**A0A5C2G0C7 – IGL c2435_light_IGKV3-20_IGKJ1, Homo sapiens**

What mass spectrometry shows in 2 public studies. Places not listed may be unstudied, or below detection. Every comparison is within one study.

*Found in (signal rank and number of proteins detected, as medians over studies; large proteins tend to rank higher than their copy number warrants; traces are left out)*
kidney perfusate [rank 180 of 310 (1 study)]
breast [rank 1300 of 7300 (1 study)]

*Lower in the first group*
triple-negative breast tumor vs matched adjacent non-tumor tissue — surgically resected breast tissue from patients with triple-negative breast cancer — 5x (n=9)